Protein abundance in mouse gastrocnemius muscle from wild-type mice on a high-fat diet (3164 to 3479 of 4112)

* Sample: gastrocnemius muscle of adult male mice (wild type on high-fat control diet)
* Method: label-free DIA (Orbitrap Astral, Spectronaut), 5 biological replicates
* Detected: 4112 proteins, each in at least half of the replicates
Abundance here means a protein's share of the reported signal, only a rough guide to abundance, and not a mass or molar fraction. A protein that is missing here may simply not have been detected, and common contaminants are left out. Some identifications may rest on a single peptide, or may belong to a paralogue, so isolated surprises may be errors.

3164. Bloc1s1 Biogenesis of lysosome-related organelles complex 1 subunit 1; 2.5 ppm
3165. Mdga1 MAM domain-containing glycosylphosphatidylinositol anchor protein 1; 2.5 ppm
3166. Ighv6-5 Immunoglobulin heavy variable V6-5; 2.5 ppm
3167. Oma1 Metalloendopeptidase OMA1, mitochondrial; 2.5 ppm
3168. Psme4 Proteasome activator complex subunit 4; 2.5 ppm
3169. Tbc1d10b TBC1 domain family member 10B; 2.5 ppm
3170. Mars2 Methionine--tRNA ligase, mitochondrial; 2.5 ppm
3171. Creg1 Protein CREG1; 2.5 ppm
3172. Rnaset2a/Rnaset2b Ribonuclease T2-A; 2.5 ppm
3173. Armc10 Armadillo repeat-containing protein 10; 2.5 ppm
3174. Emilin2 EMILIN-2; 2.5 ppm
3175. S100a16 Protein S100-A16; 2.5 ppm
3176. Slk STE20-like serine/threonine-protein kinase; 2.5 ppm
3177. Dnm1 Dynamin-1; 2.5 ppm
3178. Slc27a4 Long-chain fatty acid transport protein 4; 2.5 ppm
3179. Gpihbp1 Glycosylphosphatidylinositol-anchored high density lipoprotein-binding protein 1; 2.5 ppm
3180. Tbcd Tubulin-specific chaperone D; 2.5 ppm
3181. Steap3 Metalloreductase STEAP3; 2.5 ppm
3182. Pycr2 Pyrroline-5-carboxylate reductase 2; 2.5 ppm
3183. Gpam Glycerol-3-phosphate acyltransferase 1, mitochondrial; 2.5 ppm
3184. Uck1/Uck2 Uridine-cytidine kinase 1; 2.5 ppm
3185. S100b Protein S100-B; 2.5 ppm
3186. Chmp7 Charged multivesicular body protein 7; 2.5 ppm
3187. Rmnd1 Required for meiotic nuclear division protein 1 homolog; 2.5 ppm
3188. Exoc4 Exocyst complex component 4; 2.5 ppm
3189. Dnajc9 DnaJ homolog subfamily C member 9; 2.5 ppm
3190. Sf3a1 Splicing factor 3A subunit 1; 2.5 ppm
3191. Aspa Aspartoacylase; 2.5 ppm
3192. Mrpl45 Large ribosomal subunit protein mL45; 2.5 ppm
3193. Commd7 COMM domain-containing protein 7; 2.5 ppm
3194. Son Protein SON; 2.5 ppm
3195. Tbce Tubulin-specific chaperone E; 2.5 ppm
3196. Endod1 Endonuclease domain-containing 1 protein; 2.4 ppm
3197. Mtpap Poly(A) RNA polymerase, mitochondrial; 2.4 ppm
3198. U2af1 Splicing factor U2AF 35 kDa subunit; 2.4 ppm
3199. Gstt2 Glutathione S-transferase theta-2; 2.4 ppm
3200. Ppox Protoporphyrinogen oxidase; 2.4 ppm
3201. Myadml2 Myeloid-associated differentiation marker-like protein 2; 2.4 ppm
3202. Mapda N6-Methyl-AMP deaminase; 2.4 ppm
3203. Rprd1b Regulation of nuclear pre-mRNA domain-containing protein 1B; 2.4 ppm
3204. Map1s Microtubule-associated protein 1S; 2.4 ppm
3205. Trim55 Tripartite motif-containing 55; 2.4 ppm
3206. Armc6 Armadillo repeat-containing protein 6; 2.4 ppm
3207. Mrpl53 Large ribosomal subunit protein mL53; 2.4 ppm
3208. Adcy9 Adenylate cyclase type 9; 2.4 ppm
3209. Cep250 Centrosome-associated protein CEP250; 2.4 ppm
3210. Grn Progranulin; 2.4 ppm
3211. Mrps17 Small ribosomal subunit protein uS17m; 2.4 ppm
3212. Yme1l1 ATP-dependent zinc metalloprotease YME1L1; 2.4 ppm
3213. Rptor Regulatory-associated protein of mTOR; 2.4 ppm
3214. Snrpa U1 small nuclear ribonucleoprotein A; 2.4 ppm
3215. Mrps25 Small ribosomal subunit protein mS25; 2.4 ppm
3216. Wdr26 WD repeat-containing protein 26; 2.4 ppm
3217. Nup35 Nucleoporin NUP35; 2.4 ppm
3218. Ssu72 RNA polymerase II subunit A C-terminal domain phosphatase SSU72; 2.4 ppm
3219. Gnpat Dihydroxyacetone phosphate acyltransferase; 2.4 ppm
3220. Map1b Microtubule-associated protein 1B; 2.4 ppm
3221. Aacs Acetoacetyl-CoA synthetase; 2.4 ppm
3222. Irgm1 Immunity-related GTPase family M protein 1; 2.4 ppm
3223. Stat3 Signal transducer and activator of transcription 3; 2.4 ppm
3224. Tprkb EKC/KEOPS complex subunit Tprkb; 2.4 ppm
3225. Cav2 Caveolin-2; 2.4 ppm
3226. Rab3gap2 Rab3 GTPase-activating protein non-catalytic subunit; 2.4 ppm
3227. Dennd4c DENN domain-containing protein 4C; 2.4 ppm
3228. Chchd5 Coiled-coil-helix-coiled-coil-helix domain-containing protein 5; 2.4 ppm
3229. Q3UE31 Uncharacterized protein KIAA0930 homolog; 2.4 ppm
3230. Gpaa1 GPI-anchor transamidase component GPAA1; 2.4 ppm
3231. Lrrc14b Leucine-rich repeat-containing protein 14B; 2.4 ppm
3232. Riok3 Serine/threonine-protein kinase RIO3; 2.4 ppm
3233. P33monox Putative monooxygenase p33MONOX; 2.4 ppm
3234. Osgep tRNA N6-adenosine threonylcarbamoyltransferase; 2.4 ppm
3235. Galk1 Galactokinase; 2.4 ppm
3236. Rhot2 Mitochondrial Rho GTPase 2; 2.4 ppm
3237. Ccp110 Centriolar coiled-coil protein of 110 kDa; 2.4 ppm
3238. Jmy Junction-mediating and -regulatory protein; 2.4 ppm
3239. Podn Podocan; 2.4 ppm
3240. Plvap Plasmalemma vesicle-associated protein; 2.4 ppm
3241. Nadk2 NAD kinase 2, mitochondrial; 2.3 ppm
3242. Nup58 Nucleoporin p58/p45; 2.3 ppm
3243. Commd6 COMM domain-containing protein 6; 2.3 ppm
3244. Insr Insulin receptor; 2.3 ppm
3245. Scpep1 Retinoid-inducible serine carboxypeptidase; 2.3 ppm
3246. Thrap3 Thyroid hormone receptor-associated protein 3; 2.3 ppm
3247. Ranbp3 Ran-binding protein 3; 2.3 ppm
3248. Cnst Consortin; 2.3 ppm
3249. Mecp2 Methyl-CpG-binding protein 2; 2.3 ppm
3250. C5 Complement C5; 2.3 ppm
3251. Sec16a Protein transport protein Sec16A; 2.3 ppm
3252. Prpf31 U4/U6 small nuclear ribonucleoprotein Prp31; 2.3 ppm
3253. Crym Ketimine reductase mu-crystallin; 2.3 ppm
3254. Stub1 E3 ubiquitin-protein ligase CHIP; 2.3 ppm
3255. Phlda3 Pleckstrin homology-like domain family A member 3; 2.3 ppm
3256. Spart Spartin; 2.3 ppm
3257. Ric8a Chaperone Ric-8A; 2.3 ppm
3258. Rcan1 Calcipressin-1; 2.3 ppm
3259. Gmppa Mannose-1-phosphate guanylyltransferase regulatory subunit alpha; 2.3 ppm
3260. Bod1 Biorientation of chromosomes in cell division protein 1; 2.3 ppm
3261. Lman2l VIP36-like protein; 2.3 ppm
3262. Git1 ARF GTPase-activating protein GIT1; 2.3 ppm
3263. Smyd5 Protein-lysine N-trimethyltransferase SMYD5; 2.3 ppm
3264. Abhd10 Palmitoyl-protein thioesterase ABHD10, mitochondrial; 2.3 ppm
3265. Pnpla8 Calcium-independent phospholipase A2-gamma; 2.3 ppm
3266. Esam Endothelial cell-selective adhesion molecule; 2.3 ppm
3267. Dgat1 Diacylglycerol O-acyltransferase 1; 2.3 ppm
3268. Tkfc Triokinase/FMN cyclase; 2.3 ppm
3269. Pld3 5'-3' exonuclease PLD3; 2.3 ppm
3270. Vps13a Intermembrane lipid transfer protein VPS13A; 2.3 ppm
3271. Atp6v1d V-type proton ATPase subunit D; 2.3 ppm
3272. Stmn1 Stathmin; 2.3 ppm
3273. Arhgef10l Rho guanine nucleotide exchange factor 10-like protein; 2.3 ppm
3274. Rpa1 Replication protein A 70 kDa DNA-binding subunit; 2.3 ppm
3275. Mocs2 Molybdopterin synthase catalytic subunit; 2.3 ppm
3276. Smap Small acidic protein; 2.3 ppm
3277. Ppp2r3a 3222402P14Rik protein; 2.3 ppm
3278. Sf3b1 Splicing factor 3B subunit 1; 2.3 ppm
3279. Rock2 Rho-associated protein kinase 2; 2.2 ppm
3280. Igf2r Cation-independent mannose-6-phosphate receptor; 2.2 ppm
3281. Csnk2a2 Casein kinase II subunit alpha'; 2.2 ppm
3282. Ccdc50 Coiled-coil domain-containing protein 50; 2.2 ppm
3283. Fam120c Constitutive coactivator of PPAR-gamma-like protein 2; 2.2 ppm
3284. Wls Protein wntless homolog; 2.2 ppm
3285. Xrcc5 X-ray repair cross-complementing protein 5; 2.2 ppm
3286. Nmd3 60S ribosomal export protein NMD3; 2.2 ppm
3287. Rnf14 E3 ubiquitin-protein ligase RNF14; 2.2 ppm
3288. Stk38l Serine/threonine-protein kinase 38-like; 2.2 ppm
3289. Commd2 COMM domain-containing protein 2; 2.2 ppm
3290. Shoc2 Leucine-rich repeat protein SHOC-2; 2.2 ppm
3291. Ap3b1 AP-3 complex subunit beta-1; 2.2 ppm
3292. Mrpl28 Large ribosomal subunit protein bL28m; 2.2 ppm
3293. Vti1b Vesicle transport through interaction with t-SNAREs homolog 1B; 2.2 ppm
3294. Rbm14 RNA-binding protein 14; 2.2 ppm
3295. Hpcal1 Hippocalcin-like protein 1; 2.2 ppm
3296. Rhob Rho-related GTP-binding protein RhoB; 2.2 ppm
3297. Mrpl52 Large ribosomal subunit protein mL52; 2.2 ppm
3298. Sec61a1 Protein transport protein Sec61 subunit alpha isoform 1; 2.2 ppm
3299. Tstd3 Thiosulfate sulfurtransferase/rhodanese-like domain-containing protein 3; 2.2 ppm
3300. Atp6v0a1 V-type proton ATPase 116 kDa subunit a 1; 2.2 ppm
3301. Tbc1d22a TBC1 domain family member 22A; 2.2 ppm
3302. Aasdhppt L-aminoadipate-semialdehyde dehydrogenase-phosphopantetheinyl transferase; 2.2 ppm
3303. Limd1 LIM domain-containing protein 1; 2.2 ppm
3304. Nudt6 Nucleoside diphosphate-linked moiety X motif 6; 2.2 ppm
3305. Acad11 Acyl-CoA dehydrogenase family member 11; 2.2 ppm
3306. Irs1 Insulin receptor substrate 1; 2.2 ppm
3307. Jak1 Tyrosine-protein kinase JAK1; 2.2 ppm
3308. Afg3l1 Mitochondrial inner membrane m-AAA protease component AFG3L1; 2.2 ppm
3309. Dars2 Aspartate--tRNA ligase, mitochondrial; 2.2 ppm
3310. Tmcc1 Transmembrane and coiled-coil domains protein 1; 2.2 ppm
3311. Bloc1s2 Biogenesis of lysosome-related organelles complex 1 subunit 2; 2.2 ppm
3312. Tp53rkb EKC/KEOPS complex subunit Tp53rkb; 2.2 ppm
3313. Dnajc2 DnaJ homolog subfamily C member 2; 2.2 ppm
3314. Mag Myelin-associated glycoprotein; 2.2 ppm
3315. Phyh Phytanoyl-CoA dioxygenase, peroxisomal; 2.2 ppm
3316. Rasip1 Ras-interacting protein 1; 2.2 ppm
3317. Aifm2 Ferroptosis suppressor protein 1; 2.2 ppm
3318. Skic3 Superkiller complex protein 3; 2.2 ppm
3319. Golga2 Golgin subfamily A member 2; 2.2 ppm
3320. Gigyf2 GRB10-interacting GYF protein 2; 2.2 ppm
3321. Tgfb1i1 Transforming growth factor beta-1-induced transcript 1 protein; 2.1 ppm
3322. Adpgk ADP-dependent glucokinase; 2.1 ppm
3323. Npc1 NPC intracellular cholesterol transporter 1; 2.1 ppm
3324. Ccz1 Vacuolar fusion protein CCZ1 homolog; 2.1 ppm
3325. Mapk13 Mitogen-activated protein kinase 13; 2.1 ppm
3326. Gatb Glutamyl-tRNA(Gln) amidotransferase subunit B, mitochondrial; 2.1 ppm
3327. Ero1a ERO1-like protein alpha; 2.1 ppm
3328. Fastkd2 FAST kinase domain-containing protein 2, mitochondrial; 2.1 ppm
3329. Irf3 Interferon regulatory factor 3; 2.1 ppm
3330. Abhd6 Monoacylglycerol lipase ABHD6; 2.1 ppm
3331. Cyp4b1 Cytochrome P450 4B1; 2.1 ppm
3332. Tjp1 Tight junction protein 1; 2.1 ppm
3333. Tab1 TGF-beta-activated kinase 1 and MAP3K7-binding protein 1; 2.1 ppm
3334. Ppcdc Phosphopantothenoylcysteine decarboxylase; 2.1 ppm
3335. Ranbp2 E3 SUMO-protein ligase RanBP2; 2.1 ppm
3336. Ahsa2 Activator of 90 kDa heat shock protein ATPase homolog 2; 2.1 ppm
3337. Atxn2l Ataxin-2-like protein; 2.1 ppm
3338. Abcd1 ATP-binding cassette sub-family D member 1; 2.1 ppm
3339. Chkb Choline/ethanolamine kinase; 2.1 ppm
3340. Trappc1 Trafficking protein particle complex subunit 1; 2.1 ppm
3341. Vamp7 Vesicle-associated membrane protein 7; 2.1 ppm
3342. Ccny Cyclin-Y; 2.1 ppm
3343. Retreg3 Reticulophagy regulator 3; 2.1 ppm
3344. Ndufaf8 NADH dehydrogenase [ubiquinone] 1 alpha subcomplex assembly factor 8; 2.1 ppm
3345. Hemk2 Methyltransferase HEMK2; 2.1 ppm
3346. Epb41l3 Band 4.1-like protein 3; 2.1 ppm
3347. Supv3l1 ATP-dependent RNA helicase SUPV3L1, mitochondrial; 2.1 ppm
3348. Selenoo Protein adenylyltransferase SelO, mitochondrial; 2.1 ppm
3349. Pecr Peroxisomal trans-2-enoyl-CoA reductase; 2.1 ppm
3350. Vma22 Vacuolar ATPase assembly protein VMA22; 2.1 ppm
3351. Rcn1 Reticulocalbin-1; 2.1 ppm
3352. Hk1 Hexokinase-1; 2.1 ppm
3353. Sirt3 NAD-dependent protein deacetylase sirtuin-3; 2.1 ppm
3354. Elmod2 ELMO domain-containing protein 2; 2.1 ppm
3355. Gabarapl1 Gamma-aminobutyric acid receptor-associated protein-like 1; 2.1 ppm
3356. Pnpla2 Patatin-like phospholipase domain-containing protein 2; 2.1 ppm
3357. Arfip1 Arfaptin-1; 2.1 ppm
3358. Snx27 Sorting nexin-27; 2.1 ppm
3359. Abcb1b/Abcb1a ATP-dependent translocase ABCB1; 2.1 ppm
3360. Dpm1 Dolichol-phosphate mannosyltransferase subunit 1; 2.1 ppm
3361. Thyn1 Thymocyte nuclear protein 1; 2.1 ppm
3362. Hebp2 Heme-binding protein 2; 2.1 ppm
3363. Bak1 Bcl-2 homologous antagonist/killer; 2.1 ppm
3364. Naa35 N-alpha-acetyltransferase 35, NatC auxiliary subunit; 2.1 ppm
3365. App Amyloid-beta precursor protein; 2.1 ppm
3366. Exoc3 Exocyst complex component 3; 2.1 ppm
3367. Nubp1 Cytosolic Fe-S cluster assembly factor NUBP1; 2.1 ppm
3368. Sh3gl1 Endophilin-A2; 2.1 ppm
3369. Kcnma1 Calcium-activated potassium channel subunit alpha-1; 2 ppm
3370. Cspg4 Chondroitin sulfate proteoglycan 4; 2 ppm
3371. Gpc4 Glypican-4; 2 ppm
3372. Lmod2 Leiomodin-2; 2 ppm
3373. Trappc2l Trafficking protein particle complex subunit 2-like protein; 2 ppm
3374. Ptk2 Focal adhesion kinase 1; 2 ppm
3375. Wdr45b WD repeat domain phosphoinositide-interacting protein 3; 2 ppm
3376. Abhd5 1-acylglycerol-3-phosphate O-acyltransferase ABHD5; 2 ppm
3377. Cers1 Ceramide synthase 1; 2 ppm
3378. Prkcb Protein kinase C beta type; 2 ppm
3379. Gtf2a1 Transcription initiation factor IIA subunit 1; 2 ppm
3380. Pcnt Pericentrin; 2 ppm
3381. Supt4h1a/Supt4h1b Transcription elongation factor SPT4-A; 2 ppm
3382. Armc8 Armadillo repeat-containing protein 8; 2 ppm
3383. Ntpcr Cancer-related nucleoside-triphosphatase homolog; 2 ppm
3384. Bbip1 BBSome interacting protein 1; 2 ppm
3385. Orm1 Alpha-1-acid glycoprotein 1; 2 ppm
3386. Slc9a6 Sodium/hydrogen exchanger 6; 2 ppm
3387. Dpp7 Dipeptidyl peptidase 2; 2 ppm
3388. Igkv19-93 Immunoglobulin kappa chain variable 19-93; 2 ppm
3389. Asb16 Ankyrin repeat and SOCS box protein 16; 2 ppm
3390. Mtmr6 Phosphatidylinositol-3,5-bisphosphate 3-phosphatase MTMR6; 2 ppm
3391. Gimap4 GTPase IMAP family member 4; 2 ppm
3392. Stim2 Stromal interaction molecule 2; 2 ppm
3393. F12 Coagulation factor XII; 2 ppm
3394. Card19 Caspase recruitment domain-containing protein 19; 2 ppm
3395. Ppp1r27 Protein phosphatase 1 regulatory subunit 27; 2 ppm
3396. Eya4 Protein phosphatase EYA4; 2 ppm
3397. Git2 ARF GTPase-activating protein GIT2; 2 ppm
3398. Ccdc9 Coiled-coil domain-containing protein 9; 2 ppm
3399. Pigk GPI-anchor transamidase; 2 ppm
3400. Mrpl54 Large ribosomal subunit protein mL54; 2 ppm
3401. Ap4s1 AP-4 complex subunit sigma-1; 2 ppm
3402. Atp2b3 Calcium-transporting ATPase; 2 ppm
3403. Grb14 Growth factor receptor-bound protein 14; 2 ppm
3404. Ppm1l Protein phosphatase 1L; 2 ppm
3405. Golga4 Golgin subfamily A member 4; 2 ppm
3406. Xrcc1 DNA repair protein XRCC1; 2 ppm
3407. Eif5b Eukaryotic translation initiation factor 5B; 2 ppm
3408. Tfrc Transferrin receptor protein 1; 2 ppm
3409. Prmt7 Protein arginine N-methyltransferase 7; 2 ppm
3410. Serpina1e Alpha-1-antitrypsin 1-5; 2 ppm
3411. Srp72 Signal recognition particle subunit SRP72; 2 ppm
3412. Phyhd1 Phytanoyl-CoA dioxygenase domain-containing protein 1; 2 ppm
3413. Sil1 Nucleotide exchange factor SIL1; 2 ppm
3414. Trim32 E3 ubiquitin-protein ligase TRIM32; 2 ppm
3415. Igkv9-124 Immunoglobulin kappa chain variable 9-124; 2 ppm
3416. Gstt3 Glutathione S-transferase theta-3; 2 ppm
3417. Itga5 Integrin alpha-5; 2 ppm
3418. Pex11b Peroxisomal membrane protein 11B; 2 ppm
3419. Osbpl9 Oxysterol-binding protein-related protein 9; 1.9 ppm
3420. Stxbp1 Syntaxin-binding protein 1; 1.9 ppm
3421. Cd2ap CD2-associated protein; 1.9 ppm
3422. Wasf2 Actin-binding protein WASF2; 1.9 ppm
3423. Ctsc Dipeptidyl peptidase 1; 1.9 ppm
3424. Impact Protein IMPACT; 1.9 ppm
3425. Trappc4 Trafficking protein particle complex subunit 4; 1.9 ppm
3426. Trabd TraB domain-containing protein; 1.9 ppm
3427. Ablim3 Actin-binding LIM protein 3; 1.9 ppm
3428. Oard1 ADP-ribose glycohydrolase OARD1; 1.9 ppm
3429. Cend1 Cell cycle exit and neuronal differentiation protein 1; 1.9 ppm
3430. Dnajc25 DnaJ homolog subfamily C member 25; 1.9 ppm
3431. Prkaa1 5'-AMP-activated protein kinase catalytic subunit alpha-1; 1.9 ppm
3432. Nckap1 Nck-associated protein 1; 1.9 ppm
3433. Tsc22d2 TSC22 domain family protein 2; 1.9 ppm
3434. Hip1 Huntingtin-interacting protein 1; 1.9 ppm
3435. Calm4 Calmodulin-4; 1.9 ppm
3436. Smarcc2 SWI/SNF complex subunit SMARCC2; 1.9 ppm
3437. Ca14 Carbonic anhydrase 14; 1.9 ppm
3438. Smc1a Structural maintenance of chromosomes protein 1A; 1.9 ppm
3439. Commd4 COMM domain-containing protein 4; 1.9 ppm
3440. Inpp1 Inositol polyphosphate 1-phosphatase; 1.9 ppm
3441. Jup Junction plakoglobin; 1.9 ppm
3442. Ebp 3-beta-hydroxysteroid-Delta(8),Delta(7)-isomerase; 1.9 ppm
3443. Twf1 Twinfilin-1; 1.9 ppm
3444. Plpp1 Phospholipid phosphatase 1; 1.9 ppm
3445. Mrpl3 Large ribosomal subunit protein uL3m; 1.9 ppm
3446. Scyl2 SCY1-like protein 2; 1.9 ppm
3447. Ythdf2 YTH domain-containing family protein 2; 1.9 ppm
3448. Atg5 Autophagy protein 5; 1.9 ppm
3449. Gnl1 Guanine nucleotide-binding protein-like 1; 1.9 ppm
3450. Ghdc GH3 domain-containing protein; 1.9 ppm
3451. Stat1 Signal transducer and activator of transcription 1; 1.9 ppm
3452. Jam2 Junctional adhesion molecule B; 1.9 ppm
3453. Scyl1 N-terminal kinase-like protein; 1.9 ppm
3454. Yrdc Threonylcarbamoyl-AMP synthase; 1.9 ppm
3455. Elp1 Elongator complex protein 1; 1.9 ppm
3456. Vps11 Vacuolar protein sorting-associated protein 11 homolog; 1.9 ppm
3457. Nup155 Nuclear pore complex protein Nup155; 1.9 ppm
3458. Inpp4a Inositol polyphosphate-4-phosphatase type I A; 1.9 ppm
3459. Uprt Uracil phosphoribosyltransferase homolog; 1.9 ppm
3460. Egfr Epidermal growth factor receptor; 1.9 ppm
3461. Jam3 Junctional adhesion molecule C; 1.9 ppm
3462. Kif2a Kinesin-like protein KIF2A; 1.9 ppm
3463. Them4 Acyl-coenzyme A thioesterase THEM4; 1.9 ppm
3464. Lysmd1 LysM and putative peptidoglycan-binding domain-containing protein 1; 1.9 ppm
3465. Fbl rRNA 2'-O-methyltransferase fibrillarin; 1.9 ppm
3466. Mpdu1 Mannose-P-dolichol utilization defect 1 protein; 1.9 ppm
3467. Plcb4 1-phosphatidylinositol 4,5-bisphosphate phosphodiesterase; 1.9 ppm
3468. Ciao2a Cytosolic iron-sulfur assembly component 2A; 1.9 ppm
3469. Lemd3 Inner nuclear membrane protein Man1; 1.9 ppm
3470. Acox3 Peroxisomal acyl-coenzyme A oxidase 3; 1.9 ppm
3471. Mrpl10 Large ribosomal subunit protein uL10m; 1.8 ppm
3472. Nsun2 RNA cytosine C(5)-methyltransferase NSUN2; 1.8 ppm
3473. Mvk Mevalonate kinase; 1.8 ppm
3474. Alg11 GDP-Man:Man(3)GlcNAc(2)-PP-Dol alpha-1,2-mannosyltransferase; 1.8 ppm
3475. Nrbf2 Nuclear receptor-binding factor 2; 1.8 ppm
3476. Qsox1 Sulfhydryl oxidase 1; 1.8 ppm
3477. Obsl1 Obscurin-like protein 1; 1.8 ppm
3478. Fbxo7 F-box only protein 7; 1.8 ppm
3479. Ndufaf7 Protein arginine methyltransferase NDUFAF7, mitochondrial; 1.8 ppm